## PS 20:0_18:1

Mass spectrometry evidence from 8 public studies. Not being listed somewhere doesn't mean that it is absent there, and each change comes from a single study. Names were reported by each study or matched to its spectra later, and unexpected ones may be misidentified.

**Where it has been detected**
* HEK293 cells (Homo sapiens) [1 study]
* A549 cells (Homo sapiens) [1 study]
* A549 cells (Homo sapiens with Rickettsia parkeri) [1 study]
* HCT116 spheroids (Homo sapiens) [1 study]
* HT-29 spheroids (Homo sapiens) [1 study]
* MIA PaCa-2 cells (Homo sapiens) [1 study]
* RCC4 cells (Homo sapiens) [1 study]
* brain (Mesocricetus auratus) [1 study]
* ear skin (Mus musculus) [1 study]
* liver (Mus musculus) [1 study]

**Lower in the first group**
* ear skin of mice at 10 weeks of age | Spade vs wild type at 10 weeks | 2.2x (n=3)